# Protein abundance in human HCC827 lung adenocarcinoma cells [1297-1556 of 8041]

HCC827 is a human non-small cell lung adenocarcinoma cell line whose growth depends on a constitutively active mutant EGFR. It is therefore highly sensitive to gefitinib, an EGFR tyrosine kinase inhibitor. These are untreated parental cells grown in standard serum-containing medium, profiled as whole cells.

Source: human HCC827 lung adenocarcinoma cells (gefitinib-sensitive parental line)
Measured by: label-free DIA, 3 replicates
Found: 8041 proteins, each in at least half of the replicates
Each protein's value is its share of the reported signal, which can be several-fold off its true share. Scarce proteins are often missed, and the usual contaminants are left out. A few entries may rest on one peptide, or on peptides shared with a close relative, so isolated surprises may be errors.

{"symbol": "TRMT6", "protein name": "tRNA (adenine(58)-N(1))-methyltransferase non-catalytic subunit TRM6", "amount (ppm)": 150}
{"symbol": "JPT1", "protein name": "Jupiter microtubule associated homolog 1", "amount (ppm)": 150}
{"symbol": "LARS1", "protein name": "Leucine--tRNA ligase, cytoplasmic", "amount (ppm)": 150}
{"symbol": "HIBCH", "protein name": "3-hydroxyisobutyryl-CoA hydrolase, mitochondrial", "amount (ppm)": 150}
{"symbol": "SRP68", "protein name": "Signal recognition particle subunit SRP68", "amount (ppm)": 150}
{"symbol": "EIF2AK2", "protein name": "Interferon-induced, double-stranded RNA-activated protein kinase", "amount (ppm)": 140}
{"symbol": "FBXL20", "protein name": "F-box/LRR-repeat protein 20", "amount (ppm)": 140}
{"symbol": "NAA10", "protein name": "N-alpha-acetyltransferase 10", "amount (ppm)": 140}
{"symbol": "BLVRB", "protein name": "Flavin reductase (NADPH)", "amount (ppm)": 140}
{"symbol": "ATG9A", "protein name": "Autophagy-related protein 9A", "amount (ppm)": 140}
{"symbol": "PTMS", "protein name": "Parathymosin", "amount (ppm)": 140}
{"symbol": "GCN1", "protein name": "Stalled ribosome sensor GCN1", "amount (ppm)": 140}
{"symbol": "LAS1L", "protein name": "Ribosomal biogenesis protein LAS1L", "amount (ppm)": 140}
{"symbol": "PPP2CB", "protein name": "Serine/threonine-protein phosphatase 2A catalytic subunit beta isoform", "amount (ppm)": 140}
{"symbol": "UFL1", "protein name": "E3 UFM1-protein ligase 1", "amount (ppm)": 140}
{"symbol": "SRP19", "protein name": "Signal recognition particle 19 kDa protein", "amount (ppm)": 140}
{"symbol": "RRP1B", "protein name": "Ribosomal RNA processing protein 1 homolog B", "amount (ppm)": 140}
{"symbol": "TBC1D15", "protein name": "TBC1 domain family member 15", "amount (ppm)": 140}
{"symbol": "SUCLA2", "protein name": "Succinate--CoA ligase [ADP-forming] subunit beta, mitochondrial", "amount (ppm)": 140}
{"symbol": "PRRC2B", "protein name": "Protein PRRC2B", "amount (ppm)": 140}
{"symbol": "ITGB5", "protein name": "Integrin beta-5", "amount (ppm)": 140}
{"symbol": "SUB1", "protein name": "Activated RNA polymerase II transcriptional coactivator p15", "amount (ppm)": 140}
{"symbol": "CD59", "protein name": "CD59 glycoprotein", "amount (ppm)": 140}
{"symbol": "KPNA2", "protein name": "Importin subunit alpha-1", "amount (ppm)": 140}
{"symbol": "FKBP2", "protein name": "Peptidyl-prolyl cis-trans isomerase FKBP2", "amount (ppm)": 140}
{"symbol": "RRM1", "protein name": "Ribonucleoside-diphosphate reductase large subunit", "amount (ppm)": 140}
{"symbol": "EIF2B3", "protein name": "Translation initiation factor eIF2B subunit gamma", "amount (ppm)": 140}
{"symbol": "PLIN3", "protein name": "Perilipin-3", "amount (ppm)": 140}
{"symbol": "SUMF2", "protein name": "Inactive C-alpha-formylglycine-generating enzyme 2", "amount (ppm)": 140}
{"symbol": "EIF2S2", "protein name": "Eukaryotic translation initiation factor 2 subunit 2", "amount (ppm)": 140}
{"symbol": "MARK3", "protein name": "MAP/microtubule affinity-regulating kinase 3", "amount (ppm)": 140}
{"symbol": "HNRNPH2", "protein name": "Heterogeneous nuclear ribonucleoprotein H2", "amount (ppm)": 140}
{"symbol": "MRPL22", "protein name": "Large ribosomal subunit protein uL22m", "amount (ppm)": 140}
{"symbol": "CTSB", "protein name": "Cathepsin B", "amount (ppm)": 140}
{"symbol": "PRPSAP2", "protein name": "Phosphoribosyl pyrophosphate synthase-associated protein 2", "amount (ppm)": 140}
{"symbol": "PRRC2A", "protein name": "Protein PRRC2A", "amount (ppm)": 140}
{"symbol": "RBM14", "protein name": "RNA-binding protein 14", "amount (ppm)": 140}
{"symbol": "VAT1", "protein name": "Synaptic vesicle membrane protein VAT-1 homolog", "amount (ppm)": 140}
{"symbol": "NIT1", "protein name": "Deaminated glutathione amidase", "amount (ppm)": 140}
{"symbol": "ELAVL1", "protein name": "ELAV-like protein 1", "amount (ppm)": 140}
{"symbol": "MCCC2", "protein name": "Methylcrotonoyl-CoA carboxylase beta chain, mitochondrial", "amount (ppm)": 140}
{"symbol": "RSL1D1", "protein name": "Ribosomal L1 domain-containing protein 1", "amount (ppm)": 140}
{"symbol": "UTP20", "protein name": "Small subunit processome component 20 homolog", "amount (ppm)": 140}
{"symbol": "PIK3C2A", "protein name": "Phosphatidylinositol 4-phosphate 3-kinase C2 domain-containing subunit alpha", "amount (ppm)": 140}
{"symbol": "NUDC", "protein name": "Nuclear migration protein nudC", "amount (ppm)": 140}
{"symbol": "PREP", "protein name": "Prolyl endopeptidase", "amount (ppm)": 140}
{"symbol": "EFHD2", "protein name": "EF-hand domain-containing protein D2", "amount (ppm)": 140}
{"symbol": "URB2", "protein name": "Unhealthy ribosome biogenesis protein 2 homolog", "amount (ppm)": 140}
{"symbol": "STT3A", "protein name": "Dolichyl-diphosphooligosaccharide--protein glycosyltransferase subunit STT3A", "amount (ppm)": 140}
{"symbol": "PPP2CA", "protein name": "Serine/threonine-protein phosphatase 2A catalytic subunit alpha isoform", "amount (ppm)": 140}
{"symbol": "BZW1", "protein name": "eIF5-mimic protein 2", "amount (ppm)": 140}
{"symbol": "NSDHL", "protein name": "Sterol-4-alpha-carboxylate 3-dehydrogenase, decarboxylating", "amount (ppm)": 140}
{"symbol": "RAD21", "protein name": "Double-strand-break repair protein rad21 homolog", "amount (ppm)": 140}
{"symbol": "CHD2", "protein name": "Chromodomain-helicase-DNA-binding protein 2", "amount (ppm)": 140}
{"symbol": "SKIC2", "protein name": "Superkiller complex protein 2", "amount (ppm)": 140}
{"symbol": "PFDN5", "protein name": "Prefoldin subunit 5", "amount (ppm)": 140}
{"symbol": "SQSTM1", "protein name": "Sequestosome-1", "amount (ppm)": 140}
{"symbol": "NDUFS5", "protein name": "NADH dehydrogenase [ubiquinone] iron-sulfur protein 5", "amount (ppm)": 140}
{"symbol": "MYDGF", "protein name": "Myeloid-derived growth factor", "amount (ppm)": 140}
{"symbol": "GYG1", "protein name": "Glycogenin-1", "amount (ppm)": 140}
{"symbol": "CDK6", "protein name": "Cyclin-dependent kinase 6", "amount (ppm)": 140}
{"symbol": "LDLR", "protein name": "Low-density lipoprotein receptor", "amount (ppm)": 140}
{"symbol": "PHC2", "protein name": "Polyhomeotic-like protein 2", "amount (ppm)": 140}
{"symbol": "PPT1", "protein name": "Palmitoyl-protein thioesterase 1", "amount (ppm)": 140}
{"symbol": "NEDD8", "protein name": "Ubiquitin-like protein NEDD8", "amount (ppm)": 140}
{"symbol": "EEF2K", "protein name": "Eukaryotic elongation factor 2 kinase", "amount (ppm)": 140}
{"symbol": "PPIL4", "protein name": "Peptidyl-prolyl cis-trans isomerase-like 4", "amount (ppm)": 140}
{"symbol": "SEPHS1", "protein name": "Selenide, water dikinase 1", "amount (ppm)": 140}
{"symbol": "USP25", "protein name": "Ubiquitin carboxyl-terminal hydrolase 25", "amount (ppm)": 140}
{"symbol": "TYMP", "protein name": "Thymidine phosphorylase", "amount (ppm)": 140}
{"symbol": "PREB", "protein name": "Guanine nucleotide-exchange factor SEC12", "amount (ppm)": 140}
{"symbol": "PRPF8", "protein name": "Pre-mRNA-processing-splicing factor 8", "amount (ppm)": 140}
{"symbol": "CYB5A", "protein name": "Cytochrome b5", "amount (ppm)": 140}
{"symbol": "DOCK7", "protein name": "Dedicator of cytokinesis protein 7", "amount (ppm)": 140}
{"symbol": "DDX49", "protein name": "Probable ATP-dependent RNA helicase DDX49", "amount (ppm)": 140}
{"symbol": "TSR1", "protein name": "Pre-rRNA-processing protein TSR1 homolog", "amount (ppm)": 140}
{"symbol": "RAVER1", "protein name": "Ribonucleoprotein PTB-binding 1", "amount (ppm)": 140}
{"symbol": "NIBAN2", "protein name": "Protein Niban 2", "amount (ppm)": 140}
{"symbol": "NDUFS8", "protein name": "NADH dehydrogenase [ubiquinone] iron-sulfur protein 8, mitochondrial", "amount (ppm)": 140}
{"symbol": "REEP5", "protein name": "Receptor expression-enhancing protein 5", "amount (ppm)": 140}
{"symbol": "RRBP1", "protein name": "Ribosome-binding protein 1", "amount (ppm)": 140}
{"symbol": "FAM3C", "protein name": "Protein FAM3C", "amount (ppm)": 140}
{"symbol": "VPS35", "protein name": "Vacuolar protein sorting-associated protein 35", "amount (ppm)": 140}
{"symbol": "CAST", "protein name": "Calpastatin", "amount (ppm)": 140}
{"symbol": "DEK", "protein name": "Protein DEK", "amount (ppm)": 140}
{"symbol": "ZC3HAV1", "protein name": "Zinc finger CCCH-type antiviral protein 1", "amount (ppm)": 140}
{"symbol": "ALDH1A3", "protein name": "Retinaldehyde dehydrogenase 3", "amount (ppm)": 140}
{"symbol": "BAIAP2", "protein name": "BAR/IMD domain-containing adapter protein 2", "amount (ppm)": 140}
{"symbol": "DDX59", "protein name": "Probable ATP-dependent RNA helicase DDX59", "amount (ppm)": 130}
{"symbol": "ASL", "protein name": "Argininosuccinate lyase", "amount (ppm)": 130}
{"symbol": "WWP2", "protein name": "NEDD4-like E3 ubiquitin-protein ligase WWP2", "amount (ppm)": 130}
{"symbol": "CD44", "protein name": "CD44 antigen", "amount (ppm)": 130}
{"symbol": "UBE2C", "protein name": "Ubiquitin-conjugating enzyme E2 C", "amount (ppm)": 130}
{"symbol": "SRI", "protein name": "Sorcin", "amount (ppm)": 130}
{"symbol": "NUP155", "protein name": "Nuclear pore complex protein Nup155", "amount (ppm)": 130}
{"symbol": "KHDC4", "protein name": "KH homology domain-containing protein 4", "amount (ppm)": 130}
{"symbol": "SNRNP200", "protein name": "U5 small nuclear ribonucleoprotein 200 kDa helicase", "amount (ppm)": 130}
{"symbol": "TARDBP", "protein name": "TAR DNA-binding protein 43", "amount (ppm)": 130}
{"symbol": "HSD17B4", "protein name": "Peroxisomal multifunctional enzyme type 2", "amount (ppm)": 130}
{"symbol": "SLC35B2", "protein name": "Adenosine 3'-phospho 5'-phosphosulfate transporter 1", "amount (ppm)": 130}
{"symbol": "CCNA2", "protein name": "Cyclin-A2", "amount (ppm)": 130}
{"symbol": "PSRC1", "protein name": "Proline/serine-rich coiled-coil protein 1", "amount (ppm)": 130}
{"symbol": "CLINT1", "protein name": "Clathrin interactor 1", "amount (ppm)": 130}
{"symbol": "DDX60L", "protein name": "Probable ATP-dependent RNA helicase DDX60-like", "amount (ppm)": 130}
{"symbol": "PSMD7", "protein name": "26S proteasome non-ATPase regulatory subunit 7", "amount (ppm)": 130}
{"symbol": "BPHL", "protein name": "Serine hydrolase BPHL", "amount (ppm)": 130}
{"symbol": "SF1", "protein name": "Splicing factor 1", "amount (ppm)": 130}
{"symbol": "ANKS1A", "protein name": "Ankyrin repeat and SAM domain-containing protein 1A", "amount (ppm)": 130}
{"symbol": "PRKCI", "protein name": "Protein kinase C iota type", "amount (ppm)": 130}
{"symbol": "XPNPEP3", "protein name": "Xaa-Pro aminopeptidase 3", "amount (ppm)": 130}
{"symbol": "ERC1", "protein name": "ELKS/Rab6-interacting/CAST family member 1", "amount (ppm)": 130}
{"symbol": "PHLDB2", "protein name": "Pleckstrin homology-like domain family B member 2", "amount (ppm)": 130}
{"symbol": "GNB2", "protein name": "Guanine nucleotide-binding protein G(I)/G(S)/G(T) subunit beta-2", "amount (ppm)": 130}
{"symbol": "SYT1", "protein name": "Synaptotagmin-1", "amount (ppm)": 130}
{"symbol": "LSS", "protein name": "Lanosterol synthase", "amount (ppm)": 130}
{"symbol": "RCC1", "protein name": "Regulator of chromosome condensation", "amount (ppm)": 130}
{"symbol": "NSRP1", "protein name": "Nuclear speckle splicing regulatory protein 1", "amount (ppm)": 130}
{"symbol": "NSUN4", "protein name": "5-cytosine rRNA methyltransferase NSUN4", "amount (ppm)": 130}
{"symbol": "HEATR6", "protein name": "HEAT repeat-containing protein 6", "amount (ppm)": 130}
{"symbol": "ETF1", "protein name": "Eukaryotic peptide chain release factor subunit 1", "amount (ppm)": 130}
{"symbol": "SLC25A4", "protein name": "ADP/ATP translocase 1", "amount (ppm)": 130}
{"symbol": "FAH", "protein name": "Fumarylacetoacetase", "amount (ppm)": 130}
{"symbol": "SCP2", "protein name": "Sterol carrier protein 2", "amount (ppm)": 130}
{"symbol": "VAPB", "protein name": "Vesicle-associated membrane protein-associated protein B/C", "amount (ppm)": 130}
{"symbol": "SSH3", "protein name": "Protein phosphatase Slingshot homolog 3", "amount (ppm)": 130}
{"symbol": "SPTLC1", "protein name": "Serine palmitoyltransferase 1", "amount (ppm)": 130}
{"symbol": "EIF5B", "protein name": "Eukaryotic translation initiation factor 5B", "amount (ppm)": 130}
{"symbol": "PIH1D1", "protein name": "PIH1 domain-containing protein 1", "amount (ppm)": 130}
{"symbol": "SLC25A11", "protein name": "Mitochondrial 2-oxoglutarate/malate carrier protein", "amount (ppm)": 130}
{"symbol": "NNMT", "protein name": "Nicotinamide N-methyltransferase", "amount (ppm)": 130}
{"symbol": "MRPL58", "protein name": "Large ribosomal subunit protein mL62", "amount (ppm)": 130}
{"symbol": "PNPO", "protein name": "Pyridoxine-5'-phosphate oxidase", "amount (ppm)": 130}
{"symbol": "PSMD9", "protein name": "26S proteasome non-ATPase regulatory subunit 9", "amount (ppm)": 130}
{"symbol": "FDPS", "protein name": "Farnesyl pyrophosphate synthase", "amount (ppm)": 130}
{"symbol": "GNG12", "protein name": "Guanine nucleotide-binding protein G(I)/G(S)/G(O) subunit gamma-12", "amount (ppm)": 130}
{"symbol": "TFCP2", "protein name": "Alpha-globin transcription factor CP2", "amount (ppm)": 130}
{"symbol": "USO1", "protein name": "General vesicular transport factor p115", "amount (ppm)": 130}
{"symbol": "CD2AP", "protein name": "CD2-associated protein", "amount (ppm)": 130}
{"symbol": "AP1G1", "protein name": "AP-1 complex subunit gamma-1", "amount (ppm)": 130}
{"symbol": "KEAP1", "protein name": "Kelch-like ECH-associated protein 1", "amount (ppm)": 130}
{"symbol": "RAP1GDS1", "protein name": "Rap1 GTPase-GDP dissociation stimulator 1", "amount (ppm)": 130}
{"symbol": "PSMD14", "protein name": "26S proteasome non-ATPase regulatory subunit 14", "amount (ppm)": 130}
{"symbol": "ADAM15", "protein name": "Disintegrin and metalloproteinase domain-containing protein 15", "amount (ppm)": 130}
{"symbol": "NEXN", "protein name": "Nexilin", "amount (ppm)": 130}
{"symbol": "SLC39A11", "protein name": "Zinc transporter ZIP11", "amount (ppm)": 130}
{"symbol": "FRYL", "protein name": "Protein furry homolog-like", "amount (ppm)": 130}
{"symbol": "COX5A", "protein name": "Cytochrome c oxidase subunit 5A, mitochondrial", "amount (ppm)": 130}
{"symbol": "TOMM40", "protein name": "Mitochondrial import receptor subunit TOM40 homolog", "amount (ppm)": 130}
{"symbol": "PIK3R3", "protein name": "Phosphatidylinositol 3-kinase regulatory subunit gamma", "amount (ppm)": 130}
{"symbol": "CCDC71L", "protein name": "Coiled-coil domain-containing protein 71L", "amount (ppm)": 130}
{"symbol": "ETFB", "protein name": "Electron transfer flavoprotein subunit beta", "amount (ppm)": 130}
{"symbol": "MOGS", "protein name": "Mannosyl-oligosaccharide glucosidase", "amount (ppm)": 130}
{"symbol": "NIPSNAP1", "protein name": "Protein NipSnap homolog 1", "amount (ppm)": 130}
{"symbol": "SF3B1", "protein name": "Splicing factor 3B subunit 1", "amount (ppm)": 130}
{"symbol": "SNRPF", "protein name": "Small nuclear ribonucleoprotein F", "amount (ppm)": 130}
{"symbol": "ABCF2", "protein name": "ATP-binding cassette sub-family F member 2", "amount (ppm)": 130}
{"symbol": "TIMM8A", "protein name": "Mitochondrial import inner membrane translocase subunit Tim8 A", "amount (ppm)": 130}
{"symbol": "METTL16", "protein name": "RNA N(6)-adenosine-methyltransferase METTL16", "amount (ppm)": 130}
{"symbol": "POLDIP2", "protein name": "Polymerase delta-interacting protein 2", "amount (ppm)": 130}
{"symbol": "ACO1", "protein name": "Cytoplasmic aconitate hydratase", "amount (ppm)": 130}
{"symbol": "IRF2BP2", "protein name": "Interferon regulatory factor 2-binding protein 2", "amount (ppm)": 130}
{"symbol": "UBE2M", "protein name": "NEDD8-conjugating enzyme Ubc12", "amount (ppm)": 130}
{"symbol": "WDFY1", "protein name": "WD repeat and FYVE domain-containing protein 1", "amount (ppm)": 130}
{"symbol": "DIAPH1", "protein name": "Protein diaphanous homolog 1", "amount (ppm)": 130}
{"symbol": "PDHX", "protein name": "Pyruvate dehydrogenase protein X component, mitochondrial", "amount (ppm)": 130}
{"symbol": "MRPS31", "protein name": "Small ribosomal subunit protein mS31", "amount (ppm)": 130}
{"symbol": "HK2", "protein name": "Hexokinase-2", "amount (ppm)": 130}
{"symbol": "RANBP2", "protein name": "E3 SUMO-protein ligase RanBP2", "amount (ppm)": 130}
{"symbol": "PSMB2", "protein name": "Proteasome subunit beta type-2", "amount (ppm)": 130}
{"symbol": "ATL2", "protein name": "Atlastin-2", "amount (ppm)": 130}
{"symbol": "ZCCHC3", "protein name": "Zinc finger CCHC domain-containing protein 3", "amount (ppm)": 130}
{"symbol": "SUN1", "protein name": "SUN domain-containing protein 1", "amount (ppm)": 130}
{"symbol": "EXOC1", "protein name": "Exocyst complex component 1", "amount (ppm)": 130}
{"symbol": "GCDH", "protein name": "Glutaryl-CoA dehydrogenase, mitochondrial", "amount (ppm)": 130}
{"symbol": "PSMB5", "protein name": "Proteasome subunit beta type-5", "amount (ppm)": 130}
{"symbol": "QARS1", "protein name": "Glutamine--tRNA ligase", "amount (ppm)": 130}
{"symbol": "CDK18", "protein name": "Cyclin-dependent kinase 18", "amount (ppm)": 130}
{"symbol": "EIF4B", "protein name": "Eukaryotic translation initiation factor 4B", "amount (ppm)": 130}
{"symbol": "POFUT2", "protein name": "GDP-fucose protein O-fucosyltransferase 2", "amount (ppm)": 130}
{"symbol": "ANP32A", "protein name": "Acidic leucine-rich nuclear phosphoprotein 32 family member A", "amount (ppm)": 130}
{"symbol": "PFDN4", "protein name": "Prefoldin subunit 4", "amount (ppm)": 130}
{"symbol": "SUCLG1", "protein name": "Succinate--CoA ligase [ADP/GDP-forming] subunit alpha, mitochondrial", "amount (ppm)": 130}
{"symbol": "GALK1", "protein name": "Galactokinase", "amount (ppm)": 130}
{"symbol": "TGFBI", "protein name": "Transforming growth factor-beta-induced protein ig-h3", "amount (ppm)": 130}
{"symbol": "EIF1AX", "protein name": "Eukaryotic translation initiation factor 1A, X-chromosomal", "amount (ppm)": 130}
{"symbol": "MRPL24", "protein name": "Large ribosomal subunit protein uL24m", "amount (ppm)": 130}
{"symbol": "NOLC1", "protein name": "Nucleolar and coiled-body phosphoprotein 1", "amount (ppm)": 130}
{"symbol": "RMDN3", "protein name": "Regulator of microtubule dynamics protein 3", "amount (ppm)": 130}
{"symbol": "UBE2D3", "protein name": "Ubiquitin-conjugating enzyme E2 D3", "amount (ppm)": 130}
{"symbol": "TXNDC12", "protein name": "Thioredoxin domain-containing protein 12", "amount (ppm)": 130}
{"symbol": "MDN1", "protein name": "Midasin", "amount (ppm)": 130}
{"symbol": "TTLL12", "protein name": "Tubulin--tyrosine ligase-like protein 12", "amount (ppm)": 130}
{"symbol": "PPP1R12A", "protein name": "Protein phosphatase 1 regulatory subunit 12A", "amount (ppm)": 130}
{"symbol": "PAK2", "protein name": "Serine/threonine-protein kinase PAK 2", "amount (ppm)": 130}
{"symbol": "XAB2", "protein name": "Pre-mRNA-splicing factor SYF1", "amount (ppm)": 130}
{"symbol": "MAP4", "protein name": "Microtubule-associated protein 4", "amount (ppm)": 130}
{"symbol": "SARS2", "protein name": "Serine--tRNA ligase, mitochondrial", "amount (ppm)": 130}
{"symbol": "HNRNPDL", "protein name": "Heterogeneous nuclear ribonucleoprotein D-like", "amount (ppm)": 130}
{"symbol": "HLA-B", "protein name": "HLA class I histocompatibility antigen, B alpha chain", "amount (ppm)": 130}
{"symbol": "FAM111A", "protein name": "Serine protease FAM111A", "amount (ppm)": 130}
{"symbol": "ATP8B1", "protein name": "Phospholipid-transporting ATPase IC", "amount (ppm)": 130}
{"symbol": "SMC2", "protein name": "Structural maintenance of chromosomes protein 2", "amount (ppm)": 120}
{"symbol": "TRIP11", "protein name": "Thyroid receptor-interacting protein 11", "amount (ppm)": 120}
{"symbol": "GNPDA1", "protein name": "Glucosamine-6-phosphate deaminase 1", "amount (ppm)": 120}
{"symbol": "PFDN2", "protein name": "Prefoldin subunit 2", "amount (ppm)": 120}
{"symbol": "TACSTD2", "protein name": "Tumor-associated calcium signal transducer 2", "amount (ppm)": 120}
{"symbol": "ATG3", "protein name": "Ubiquitin-like-conjugating enzyme ATG3", "amount (ppm)": 120}
{"symbol": "CBR1", "protein name": "Carbonyl reductase [NADPH] 1", "amount (ppm)": 120}
{"symbol": "PRKAA1", "protein name": "5'-AMP-activated protein kinase catalytic subunit alpha-1", "amount (ppm)": 120}
{"symbol": "ACAD10", "protein name": "Acyl-CoA dehydrogenase family member 10", "amount (ppm)": 120}
{"symbol": "EIF3L", "protein name": "Eukaryotic translation initiation factor 3 subunit L", "amount (ppm)": 120}
{"symbol": "ATF7IP", "protein name": "Activating transcription factor 7-interacting protein 1", "amount (ppm)": 120}
{"symbol": "SEPTIN7", "protein name": "Septin-7", "amount (ppm)": 120}
{"symbol": "ZC3H18", "protein name": "Zinc finger CCCH domain-containing protein 18", "amount (ppm)": 120}
{"symbol": "ADSL", "protein name": "Adenylosuccinate lyase", "amount (ppm)": 120}
{"symbol": "RANGAP1", "protein name": "Ran GTPase-activating protein 1", "amount (ppm)": 120}
{"symbol": "CKAP5", "protein name": "Cytoskeleton-associated protein 5", "amount (ppm)": 120}
{"symbol": "ANAPC2", "protein name": "Anaphase-promoting complex subunit 2", "amount (ppm)": 120}
{"symbol": "AFDN", "protein name": "Afadin", "amount (ppm)": 120}
{"symbol": "HMGN2", "protein name": "Non-histone chromosomal protein HMG-17", "amount (ppm)": 120}
{"symbol": "APOO", "protein name": "MICOS complex subunit MIC26", "amount (ppm)": 120}
{"symbol": "SYNE2", "protein name": "Nesprin-2", "amount (ppm)": 120}
{"symbol": "DAD1", "protein name": "Dolichyl-diphosphooligosaccharide--protein glycosyltransferase subunit DAD1", "amount (ppm)": 120}
{"symbol": "FTSJ3", "protein name": "pre-rRNA 2'-O-ribose RNA methyltransferase FTSJ3", "amount (ppm)": 120}
{"symbol": "CDC5L", "protein name": "Cell division cycle 5-like protein", "amount (ppm)": 120}
{"symbol": "MRPL4", "protein name": "Large ribosomal subunit protein uL4m", "amount (ppm)": 120}
{"symbol": "PNPT1", "protein name": "Polyribonucleotide nucleotidyltransferase 1, mitochondrial", "amount (ppm)": 120}
{"symbol": "SUGT1", "protein name": "Protein SGT1 homolog", "amount (ppm)": 120}
{"symbol": "CISD2", "protein name": "CDGSH iron-sulfur domain-containing protein 2", "amount (ppm)": 120}
{"symbol": "MRPS33", "protein name": "Small ribosomal subunit protein mS33", "amount (ppm)": 120}
{"symbol": "KDM3B", "protein name": "Lysine-specific demethylase 3B", "amount (ppm)": 120}
{"symbol": "CPSF6", "protein name": "Cleavage and polyadenylation specificity factor subunit 6", "amount (ppm)": 120}
{"symbol": "DPH6", "protein name": "Diphthine--ammonia ligase", "amount (ppm)": 120}
{"symbol": "SPAG9", "protein name": "C-Jun-amino-terminal kinase-interacting protein 4", "amount (ppm)": 120}
{"symbol": "BTAF1", "protein name": "TATA-binding protein-associated factor 172", "amount (ppm)": 120}
{"symbol": "RALY", "protein name": "RNA-binding protein Raly", "amount (ppm)": 120}
{"symbol": "MYCBP", "protein name": "c-Myc-binding protein", "amount (ppm)": 120}
{"symbol": "UBE3C", "protein name": "Ubiquitin-protein ligase E3C", "amount (ppm)": 120}
{"symbol": "PPIL1", "protein name": "Peptidyl-prolyl cis-trans isomerase-like 1", "amount (ppm)": 120}
{"symbol": "ATRN", "protein name": "Attractin", "amount (ppm)": 120}
{"symbol": "TAF7", "protein name": "Transcription initiation factor TFIID subunit 7", "amount (ppm)": 120}
{"symbol": "SASH1", "protein name": "SAM and SH3 domain-containing protein 1", "amount (ppm)": 120}
{"symbol": "ZNF512", "protein name": "Zinc finger protein 512", "amount (ppm)": 120}
{"symbol": "IARS2", "protein name": "Isoleucine--tRNA ligase, mitochondrial", "amount (ppm)": 120}
{"symbol": "SORD", "protein name": "Sorbitol dehydrogenase", "amount (ppm)": 120}
{"symbol": "MRPS9", "protein name": "Small ribosomal subunit protein uS9m", "amount (ppm)": 120}
{"symbol": "PGAM5", "protein name": "Serine/threonine-protein phosphatase PGAM5, mitochondrial", "amount (ppm)": 120}
{"symbol": "EML4", "protein name": "Echinoderm microtubule-associated protein-like 4", "amount (ppm)": 120}
{"symbol": "ADH5", "protein name": "Alcohol dehydrogenase class-3", "amount (ppm)": 120}
{"symbol": "CEMIP2", "protein name": "Cell surface hyaluronidase CEMIP2", "amount (ppm)": 120}
{"symbol": "EIF5", "protein name": "Eukaryotic translation initiation factor 5", "amount (ppm)": 120}
{"symbol": "OLA1", "protein name": "Obg-like ATPase 1", "amount (ppm)": 120}
{"symbol": "LAMP1", "protein name": "Lysosome-associated membrane glycoprotein 1", "amount (ppm)": 120}
{"symbol": "HBS1L", "protein name": "HBS1-like protein", "amount (ppm)": 120}
{"symbol": "TGFBRAP1", "protein name": "Transforming growth factor-beta receptor-associated protein 1", "amount (ppm)": 120}
{"symbol": "ZNF787", "protein name": "Zinc finger protein 787", "amount (ppm)": 120}
{"symbol": "NUP188", "protein name": "Nucleoporin NUP188", "amount (ppm)": 120}
{"symbol": "NUP160", "protein name": "Nuclear pore complex protein Nup160", "amount (ppm)": 120}
{"symbol": "FKBP5", "protein name": "Peptidyl-prolyl cis-trans isomerase FKBP5", "amount (ppm)": 120}
{"symbol": "ABHD10", "protein name": "Palmitoyl-protein thioesterase ABHD10, mitochondrial", "amount (ppm)": 120}